Lzts2, Leucine zipper putative tumor suppressor 2 in Mus musculus

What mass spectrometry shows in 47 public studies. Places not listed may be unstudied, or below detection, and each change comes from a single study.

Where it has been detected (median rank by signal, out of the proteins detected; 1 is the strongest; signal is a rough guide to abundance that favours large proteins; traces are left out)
• intestinal crypts: rank 1400 of 4100 (1 study)
• mIMCD3 cells: rank 2100 of 5400 (1 study)
• glomerulus: rank 3100 of 7400 (2 studies, 2700 to 3400)
• E0771 cells: rank 3000 of 6000 (1 study)
• hepatoma cells: rank 3700 of 8600 (1 study)
• colon (Mus musculus with Citrobacter rodentium): rank 2900 of 4700 (1 study)
• ovary: rank 3900 of 7900 (1 study)
• cerebellum: rank 3200 of 5500 (1 study)
• lung: rank 4100 of 8000 (2 studies, 3900 to 4300)
• colon epithelium (Mus musculus with Citrobacter rodentium): rank 3800 of 6300 (1 study)
• iKras PDAC cells: rank 3600 of 5100 (1 study)
• ML-1 cells: rank 4200 of 7000 (1 study)
• embryonic fibroblasts: rank 4900 of 8200 (5 studies, 4000 to 5800)
• B16-F10 cells: rank 4700 of 7400 (1 study)
• stomach: rank 4800 of 7700 (1 study)
• somites: rank 4800 of 7500 (1 study)
• fibroblasts: rank 5000 of 7900 (1 study)
• kidney glomerulus: rank 5200 of 8800 (1 study)
• CD8+ T cells: rank 5000 of 7700 (1 study)
• anterior presomitic mesoderm: rank 5000 of 7500 (1 study)
• glomeruli: rank 5800 of 9700 (1 study)
• posterior presomitic mesoderm: rank 5300 of 7800 (1 study)
• brain: rank 6000 of 9700 (2 studies, 5900 to 6100)
• striatum: rank 5800 of 8800 (1 study)
• kidney: rank 7300 of 11000 (1 study)

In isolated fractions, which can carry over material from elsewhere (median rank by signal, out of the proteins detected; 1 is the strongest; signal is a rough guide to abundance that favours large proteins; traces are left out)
• striatum, synaptic membranes: rank 610 of 3000 (1 study)

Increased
• FOXO inhibitor vs none, both under mTOR inhibitor for 2 days [single pre-implantation mouse embryos]: 2× (n=5)
• 48 h of epiblast-like cell induction vs untreated [mouse embryonic stem cells (E14TG2a) differentiated towards epiblast-like cells]: 2.9× (n=4)
• 72 h of epiblast-like cell induction vs untreated [mouse embryonic stem cells (E14TG2a) differentiated towards epiblast-like cells]: 4.5× (n=4)
• Lrrc58 siRNA B vs scramble siRNA [primary hepatocytes isolated from mouse liver, cultured]: 1.4× (n=5)
• tirapazamine-resistant subline (kept in 5 µM tirapazamine) vs parental line [mouse MH22a hepatoma cells]: 1.4× (n=3)
• postnatal day 5 vs day 2 [oocytes isolated from mouse ovaries]: 2.8× (n=6)

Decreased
• 200 nM halofuginone (5 h) vs untreated, in eIF2α A/A cells [mouse embryonic fibroblasts with non-phosphorylatable eIF2α (S51A, A/A)]: 1.4× (n=2)
• differentiated enterocyte-like state (Wnt inhibition with IWP-2) vs crypt-like state (Wnt stimulation with CHIR99021) [mini-gut organoids grown from mouse Lgr5+ intestinal stem cells in Matrigel]: quantified only in crypt-like (n=3)
• differentiated (Wnt inhibition, IWP-2) vs crypt-like (Wnt stimulation, CHIR99021) [mini-gut organoids grown in Matrigel from mouse Lgr5+ intestinal stem cells]: quantified only in Crypt-like (n=3)
• early diplotene vs late pachytene spermatocytes [sorted male germ cells from mouse testis]: quantified only in Late pachytene (n=3)

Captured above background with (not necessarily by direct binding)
• APEX2-CDK3 proximity labeling vs control AAV [biotin-phenol proximity-labeled streptavidin pull-downs from AAV-infected primary mouse cortical neurons]: quantified only in APEX2-CDK3 (n=3)
• PSD95 intrabody-TurboID vs control TurboID, wild-type mice, 1 month [biotinylated proteins captured from hippocampal CA1 pyramidal neurons of mice]: 2.5× (n=4)
• PSD95 intrabody-TurboID vs control TurboID, AppNL-G-F mice, 6 months [biotinylated proteins captured from hippocampal CA1 pyramidal neurons of mice]: 2.7× (n=4)
• PSD95-TurboID in stratum oriens vs control TurboID [biotinylated proteins captured from hippocampal CA1 of mice]: quantified only in Stratum oriens (n=4)
• PSD95-TurboID in stratum radiatum vs control TurboID [biotinylated proteins captured from hippocampal CA1 of mice]: quantified only in Stratum radiatum (n=4); this study has 2 more such comparisons
• cilia-targeted BioID2 vs BioID2 alone, both wild type [streptavidin pull-downs from biotin-labelled mouse IMCD3 cells]: 2.9× (n=6, technical repeats)
• BirA*-ponsin proximity labelling vs BirA* alone [streptavidin pull-downs of biotinylated proteins from mouse im-PSC-C2 pancreatic fibroblasts]: quantified only in Ponsin bait (n=3)
• 3XFLAG-TAZ pull-down vs 3XFLAG-Ruby pull-down [anti-FLAG pull-downs from conditionally immortalized mouse podocytes (hsMPs) expressing 3XFLAG-tagged protein]: quantified only in TAZ bait (n=5)

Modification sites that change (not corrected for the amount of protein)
• S105 phosphorylation (Q91YU6): ruxolitinib and EPO vs EPO alone, wild-type JAK2 [mouse Ba/F3 pro-B cells expressing JAK2]: 1.9× higher (n=4)
• S296 phosphorylation (Q91YU6): chronic insulin vs untreated, both insulin-stimulated [mouse 3T3-L1 adipocytes differentiated in culture]: 3.5× higher (n=4)
• S296 phosphorylation (Q91YU6): chronic insulin vs untreated, both unstimulated [mouse 3T3-L1 adipocytes differentiated in culture]: 2.8× higher (n=4)
• S301 phosphorylation (Q91YU6): EPO vs untreated, wild-type JAK2 [mouse Ba/F3 pro-B cells expressing JAK2]: 2.6× lower (n=4)
• S301 phosphorylation (Q91YU6): ruxolitinib and EPO vs EPO alone, wild-type JAK2 [mouse Ba/F3 pro-B cells expressing JAK2]: 4.5× higher (n=4)
• S301 phosphorylation (Q91YU6): 32 °C vs 37 °C, both in 350 mOsm/l medium [quiescent primary lung fibroblasts from mice, grown to confluence in culture]: 1.5× higher (n=2)
• S311 phosphorylation (Q91YU6): JAK2 V617F vs wild-type JAK2, both untreated [mouse Ba/F3 pro-B cells expressing JAK2]: 3.4× lower (n=4)
• S311 phosphorylation (Q91YU6): EPO vs untreated, wild-type JAK2 [mouse Ba/F3 pro-B cells expressing JAK2]: 2.2× lower (n=4)
• S311 phosphorylation (Q91YU6): quizartinib (24 h) vs untreated [mouse Ba/F3 cells expressing FLT3-ITD with the insertion in the juxtamembrane domain]: 3.1× higher (n=4)
• S311 phosphorylation (Q91YU6): 32 °C vs 37 °C, both in 350 mOsm/l medium [quiescent primary lung fibroblasts from mice, grown to confluence in culture]: 1.6× higher (n=2)
• S572 phosphorylation (Q91YU6): chronic insulin vs untreated, both insulin-stimulated [mouse 3T3-L1 adipocytes differentiated in culture]: 1.8× higher (n=4)
• S572 phosphorylation (Q91YU6): TNF vs untreated, both insulin-stimulated [mouse 3T3-L1 adipocytes differentiated in culture]: 1.6× higher (n=4)
• S572 phosphorylation (Q91YU6): TNF vs untreated, both unstimulated [mouse 3T3-L1 adipocytes differentiated in culture]: 1.6× higher (n=4)
• S572 phosphorylation (Q91YU6): 72 h of epiblast-like cell induction vs untreated [mouse embryonic stem cells (E14TG2a) differentiated towards epiblast-like cells]: 2.9× higher (n=4)
• S99 phosphorylation (Q91YU6): EPO vs untreated, wild-type JAK2 [mouse Ba/F3 pro-B cells expressing JAK2]: 2.9× higher (n=4)
• S99 phosphorylation (Q91YU6): ruxolitinib and EPO vs EPO alone, wild-type JAK2 [mouse Ba/F3 pro-B cells expressing JAK2]: 2.3× lower (n=4)
• T382 phosphorylation (Q91YU6): high KCl (56 mM, 5 min) vs low KCl (5.6 mM, 5 min) [cultured hippocampal neurons from mouse embryos (DIV21)]: 1.7× lower (n=4)